INTS9, Integrator complex subunit 9, Gallus gallus

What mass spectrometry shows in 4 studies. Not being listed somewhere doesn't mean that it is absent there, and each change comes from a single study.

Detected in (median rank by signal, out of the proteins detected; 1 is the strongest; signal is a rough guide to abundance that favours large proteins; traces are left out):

  midbrain	no. 2400 of 5800 (1 study)
  DT40 cells	no. 2700 of 5100 (2 studies, 2300 to 3100)
  bursa of Fabricius (Gallus gallus with Reticuloendotheliosis virus)	no. 2900 of 5600 (1 study)

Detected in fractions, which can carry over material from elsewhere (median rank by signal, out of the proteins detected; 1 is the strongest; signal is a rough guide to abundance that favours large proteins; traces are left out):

  DT40 cells, chromatin	no. 990 of 4200 (1 study)